Title: Hexose

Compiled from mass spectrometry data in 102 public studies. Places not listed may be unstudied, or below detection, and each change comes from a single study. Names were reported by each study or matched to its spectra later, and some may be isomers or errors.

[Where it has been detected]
* blood plasma (Homo sapiens)	12 studies
* infected red blood cells (Plasmodium falciparum with Homo sapiens)	9 studies
* liver (Mus musculus)	5 studies
* blood serum (Homo sapiens)	4 studies
* feces (Homo sapiens)	4 studies
* blood plasma (Mus musculus)	4 studies
* blood serum (Mus musculus)	4 studies
* skeletal muscle (Mus musculus)	3 studies
* heart (Mus musculus)	3 studies
* cecal contents (Mus musculus)	3 studies
* feces (Mus musculus)	3 studies
* heart (Rattus norvegicus)	3 studies
* blood serum (Canis lupus familiaris)	2 studies
* cultured cells (Escherichia coli)	2 studies
* breast cancer cell lines (Homo sapiens)	2 studies
* kidney cancer cell lines (Homo sapiens)	2 studies
* liver cancer cell lines (Homo sapiens)	2 studies
* prostate cancer cell lines (Homo sapiens)	2 studies
* stomach cancer cell lines (Homo sapiens)	2 studies
* thyroid cancer cells (Homo sapiens)	2 studies
* urinary tract cancer cells (Homo sapiens)	2 studies
* liver (Homo sapiens)	2 studies
* red blood cells (Homo sapiens)	2 studies
* CD8 T cells (Mus musculus)	2 studies
* liver (Rattus norvegicus)	2 studies
* blood plasma (Rattus norvegicus)	2 studies
* feces (microbial community with Homo sapiens)	2 studies
* whole animal (Aphaenogaster picea)	1 study
* cultured cells (Auxenochlorella protothecoides)	1 study
* cultured cells (Bacillus subtilis)	1 study
* skeletal muscle (Bos taurus)	1 study
* cultured cells (Candida albicans)	1 study
* biceps femoris muscle (Canis lupus familiaris)	1 study
* long digital extensor muscle (Canis lupus familiaris)	1 study
* protonema (Ceratodon purpureus)	1 study
* root (Cynodon transvaalensis with Belonolaimus longicaudatus)	1 study
* whole larva (Danio rerio)	1 study
* head (Drosophila melanogaster)	1 study
* cultured cells (Eggerthella lenta)	1 study
* cultured cells (Fusobacterium nucleatum)	1 study
* autonomic ganglia cancer cell lines (Homo sapiens)	1 study
* biliary tract cancer cell lines (Homo sapiens)	1 study
* bone cancer cell lines (Homo sapiens)	1 study
* central nervous system cancer cell lines (Homo sapiens)	1 study
* endometrium cancer cell lines (Homo sapiens)	1 study
* haematopoietic and lymphoid cancer cell lines (Homo sapiens)	1 study
* large intestine cancer cell lines (Homo sapiens)	1 study
* lung cancer cell lines (Homo sapiens)	1 study
* esophagus cancer cell lines (Homo sapiens)	1 study
* ovary cancer cell lines (Homo sapiens)	1 study
* pancreas cancer cell lines (Homo sapiens)	1 study
* pleura cancer cell lines (Homo sapiens)	1 study
* salivary gland cancer cell lines (Homo sapiens)	1 study
* skin cancer cell lines (Homo sapiens)	1 study
* soft tissue cancer cell lines (Homo sapiens)	1 study
* upper aerodigestive tract cancer cell lines (Homo sapiens)	1 study
* pancreas (Homo sapiens)	1 study
* AML cell lines (Homo sapiens)	1 study
* HL-60 cells (Homo sapiens)	1 study
* muscle (Homo sapiens)	1 study
* HT-29 cells (Homo sapiens)	1 study
* breast milk (Homo sapiens)	1 study
* B-cell ALL cell lines (Homo sapiens)	1 study
* Ewing sarcoma cell lines (Homo sapiens)	1 study
* T-cell lymphoma cell lines (Homo sapiens)	1 study
* bile duct cancer cell lines (Homo sapiens)	1 study
* chondrosarcoma cell lines (Homo sapiens)	1 study
* colorectal cancer cell lines (Homo sapiens)	1 study
* endometrial cancer cell lines (Homo sapiens)	1 study
* esophageal cancer cell lines (Homo sapiens)	1 study
* giant cell tumor cells (Homo sapiens)	1 study
* glioma cells (Homo sapiens)	1 study
* Burkitt lymphoma cell lines (Homo sapiens)	1 study
* Hodgkin lymphoma cell lines (Homo sapiens)	1 study
* medulloblastoma cell lines (Homo sapiens)	1 study
* melanoma cell lines (Homo sapiens)	1 study
* neuroblastoma cell lines (Homo sapiens)	1 study
* osteosarcoma cell lines (Homo sapiens)	1 study
* ovarian cancer cell lines (Homo sapiens)	1 study
* pancreatic cancer cell lines (Homo sapiens)	1 study
* soft tissue sarcoma cells (Homo sapiens)	1 study
* upper aerodigestive cancer cells (Homo sapiens)	1 study
* HTR-8/SVneo cells (Homo sapiens)	1 study
* saliva (Homo sapiens)	1 study
* U2OS cells (Homo sapiens)	1 study
* thyroid (Homo sapiens)	1 study
* cortical organoids (Homo sapiens)	1 study
* iPSC-derived cardiomyocytes (Homo sapiens)	1 study
* A549 cells (Homo sapiens)	1 study
* red blood cells (Homo sapiens with Babesia divergens)	1 study
* pupa (Megachile rotundata)	1 study
* gastrocnemius muscle (Mus musculus)	1 study
* induced pluripotent stem cells (Mus musculus)	1 study
* embryonic stem cells (Mus musculus)	1 study
* peritoneal macrophages (Mus musculus)	1 study
* heart left ventricle (Mus musculus)	1 study
* cecal contents (Mus musculus with Bacteroides thetaiotaomicron with Collinsella aerofaciens with Eubacterium rectale with Parabacteroides distasonis with Edwardsiella tarda)	1 study
* cecal contents (Mus musculus with Bacteroides thetaiotaomicron with Collinsella aerofaciens with Eubacterium rectale with Parabacteroides distasonis with Edwardsiella tarda with Clostridium sporogenes)	1 study
* cecal contents (Mus musculus with Bacteroides thetaiotaomicron)	1 study
* cecal contents (Mus musculus with Clostridium sporogenes)	1 study
* cecal contents (Mus musculus with Anaerostipes sp.)	1 study
* cecal contents (Mus musculus with Citrobacter portucalensis)	1 study
* feces (Mus musculus with Bacteroides thetaiotaomicron with Collinsella aerofaciens with Eubacterium rectale with Parabacteroides distasonis with Edwardsiella tarda)	1 study
* feces (Mus musculus with Bacteroides thetaiotaomicron with Collinsella aerofaciens with Eubacterium rectale with Parabacteroides distasonis with Edwardsiella tarda with Clostridium sporogenes)	1 study
* feces (Mus musculus with Bacteroides thetaiotaomicron)	1 study
* feces (Mus musculus with Clostridium sporogenes)	1 study
* feces (Mus musculus with Anaerostipes sp.)	1 study
* feces (Mus musculus with Citrobacter portucalensis)	1 study
* blood serum (Mus musculus with Bacteroides thetaiotaomicron with Collinsella aerofaciens with Eubacterium rectale with Parabacteroides distasonis with Edwardsiella tarda)	1 study
* blood serum (Mus musculus with Bacteroides thetaiotaomicron with Collinsella aerofaciens with Eubacterium rectale with Parabacteroides distasonis with Edwardsiella tarda with Clostridium sporogenes)	1 study
* blood serum (Mus musculus with Bacteroides thetaiotaomicron)	1 study
* blood serum (Mus musculus with Clostridium sporogenes)	1 study
* blood serum (Mus musculus with Citrobacter portucalensis)	1 study
* urine (Mus musculus)	1 study
* urine (Mus musculus with Bacteroides thetaiotaomicron with Collinsella aerofaciens with Eubacterium rectale with Parabacteroides distasonis with Edwardsiella tarda)	1 study
* urine (Mus musculus with Bacteroides thetaiotaomicron with Collinsella aerofaciens with Eubacterium rectale with Parabacteroides distasonis with Edwardsiella tarda with Clostridium sporogenes)	1 study
* urine (Mus musculus with Citrobacter portucalensis)	1 study
* kidney (Mus musculus)	1 study
* spleen (Mus musculus)	1 study
* white adipose tissue (Mus musculus)	1 study
* amygdala (Mus musculus)	1 study
* hippocampus (Mus musculus)	1 study
* colon (Mus musculus)	1 study
* portal vein plasma (Mus musculus)	1 study
* splenic Tfh cells (Mus musculus)	1 study
* infected red blood cells (Plasmodium falciparum)	1 study
* brain (Rattus norvegicus)	1 study
* gastrocnemius muscle (Rattus norvegicus)	1 study
* kidney (Rattus norvegicus)	1 study
* lung (Rattus norvegicus)	1 study
* brown adipose tissue (Rattus norvegicus)	1 study
* white adipose tissue (Rattus norvegicus)	1 study
* urine (Rattus norvegicus)	1 study
* cerebrospinal fluid (Rattus norvegicus)	1 study
* cultured cells (Salmonella enterica)	1 study
* liver (Sus scrofa)	1 study
* flag leaf (Triticum aestivum)	1 study
* endosperm (Zea mays)	1 study
* kernel (Zea mays)	1 study
* stromatolite mat (microbial community)	1 study

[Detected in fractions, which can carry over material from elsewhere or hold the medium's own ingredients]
* HL-1 cells, culture medium (Mus musculus)	2 studies
* cultured cells, ethyl acetate extract of culture broth (Escherichia coli)	1 study
* breast milk, fat fraction (Homo sapiens)	1 study
* breast milk, skim fraction (Homo sapiens)	1 study
* endometrial mesenchymal stem cells, culture medium (Homo sapiens)	1 study
* culture medium (Homo sapiens)	1 study
* erythrocyte culture medium, culture medium (Homo sapiens)	1 study
* erythrocyte culture medium, culture medium (Homo sapiens with Babesia divergens)	1 study
* C2C12 myotubes, culture medium (Mus musculus)	1 study
* cultured cells, culture medium (Veillonella parvula)	1 study

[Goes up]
* diabetic vs healthy — serum of pet dogs — 1.7-fold (n=12)
* diabetic vs healthy, both fasted — serum of pet dogs — 2.4-fold (n=9)
* diabetic vs healthy, both fed — serum of pet dogs — 2.3-fold (n=6)
* HIP human amylin transgenic vs wild type — brain of 1-year-old rats — 13-fold (n=10)
* 129S6 vs C57BL/6J — cecal contents of male 129S6 mice fed a high-fat diet vs cecal contents of male C57BL/6J mice fed a high-fat diet — 2-fold (n=6)
* Crohn's disease vs non-IBD controls — human stool samples — 1.6-fold (n=56)
* Citrobacter portucalensis mono-colonization vs germ-free — feces of adult male Swiss Webster mice — 1.9-fold (n=8)
* 14 months vs 6 months of age — feces of children — 2.9-fold (n=192)
* glial Ak1 knockdown vs control — heads of adult Drosophila melanogaster — 3.3-fold (n=3)
* human amylin transgenic (HIP) vs wild type — heart tissue of 1-year-old rats — 2.2-fold (n=8)
* OSM-S-106 (10x IC50, 2.5 h) vs no drug — purified 3D7 Plasmodium falciparum-infected human red blood cells — 1.8-fold (n=3)
* tadalafil analogue compound 19 (10x IC50, 2.5 h) vs DMSO — magnet-purified Plasmodium falciparum 3D7-infected human red blood cells — 5.8-fold (n=3, technical repeats)
* 8TTE vs DMSO control — MACS-purified Plasmodium falciparum 3D7 infected human red blood cells at about 24 h post-invasion — 1.7-fold (n=9)

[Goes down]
* doxycycline (endogenous NRF2 knockdown, full-length NRF2 rescue) vs no doxycycline — human A549 lung cancer cells with doxycycline-inducible NRF2 shRNA and shRNA-resistant full-length NRF2 — 2.9-fold (n=4)
* A-485 vs DMSO, both with doxycycline — human A549 lung cancer cells with doxycycline-inducible NRF2 shRNA and luciferase control — 1.6-fold (n=4)
* caloric restriction vs control diet — plasma of mice — 1.7-fold (n=14)
* cecal ligation and puncture vs sham surgery, both gavaged with 12C-serine — serum of adult mice after cecal ligation and puncture vs serum of adult mice after sham surgery — 1.7-fold (n=4)
* metronidazole vs placebo, both on high-fat diet — cecal contents of 129S1/SvImJ mice — 11-fold (n=4)
* vancomycin vs placebo, both on high-fat diet — cecal contents of 129S1/SvImJ mice — 9.2-fold (n=4)
* metronidazole vs placebo, both on high-fat diet — cecal contents of 129S6/SvEvTac mice — 10-fold (n=4)
* vancomycin vs placebo, both on high-fat diet — cecal contents of 129S6/SvEvTac mice — 4.9-fold (n=4); this study has 2 more such comparisons
* conventional microbiota vs germ-free — cecal contents of adult male Swiss Webster mice — 3.6-fold (n=3)
* ridA knockout vs wild type — Salmonella enterica serovar Typhimurium cells grown in M9 minimal medium — 7.2-fold (n=6)
* 0.15 mM MnCl2 vs untreated — Bacillus subtilis mneP mneS mutant cells grown in LB — 3.9-fold (n=3)
* 0.15 mM MnCl2 vs untreated — Bacillus subtilis yqgC sodA double mutant cells grown in LB — 3.2-fold (n=3)
* yqgC sodA mutant vs wild type, both with 0.15 mM MnCl2 — Bacillus subtilis yqgC sodA double mutant cells grown in LB vs Bacillus subtilis CU1065 cells grown in LB — 2-fold (n=3)
* 0.15 mM MnCl2 for 60 min vs untreated, yqgC sodA deletion — Bacillus subtilis CU1065 cells grown in LB — 1.7-fold (n=3)
* 48 h vs 6 h of growth in CHG medium — anaerobic liquid cultures of Fusobacterium nucleatum (cells and medium) — 2.8-fold (n=3)
* 48 h vs 6 h of growth in Mega medium — anaerobic liquid cultures of Fusobacterium nucleatum (cells and medium) — 1.8-fold (n=3)
* medium conditioned 24 h by pulmonary artery smooth muscle cells vs fresh growth medium — complete vascular smooth muscle cell growth medium vs complete vascular smooth muscle cell growth medium, not exposed to cells — 1.6-fold (n=3)
* Babesia divergens infection vs uninfected — culture supernatant of human A+ erythrocyte cultures — 3.1-fold (n=4)
* conventional microbiota vs germ-free — feces of adult male Swiss Webster mice — 5.4-fold (n=3)
* Bacteroides thetaiotaomicron mono-colonization vs germ-free — feces of adult male Swiss Webster mice — 1.9-fold (n=4)
* ketogenic diet vs standard diet — feces of AOM/DSS-treated C57BL/6 mice with a humanized gut microbiome — 15-fold (n=8)
* specific-pathogen-free microbiota vs germ-free — feces of adult C57BL/6 mice — 3.1-fold (n=6)
* Altered Schaedler Flora colonization vs germ-free — feces of adult C57BL/6 mice — 16-fold (n=7)
* high temperature vs control temperature, 7 days — flag leaves of bread wheat cultivar Sonalika — 1.9-fold (n=6)
* P. falciparum-infected vs uninfected red blood cells, both untreated — magnetically purified Plasmodium falciparum 3D7 trophozoite-infected human red blood cells vs uninfected human red blood cells — 17-fold (n=3, technical repeats)
* Pseudomonas aeruginosa sepsis (18 h) vs saline infusion — liver of pigs — 2.8-fold (n=9)
* p38 gamma knockdown vs scrambled control — human MDA-MB-231 breast cancer cells — 1.8-fold (n=10)
* melanized pupae vs red-eye pupae — whole pupae of the alfalfa leafcutting bee Megachile rotundata — 1.7-fold (n=20)
* Babesia divergens infection vs uninfected — human A+ erythrocyte cultures (pellets) — 1.7-fold (n=5)
* six-member bacterial community vs germ-free — urine of adult male Swiss Webster mice — 1.6-fold (n=3)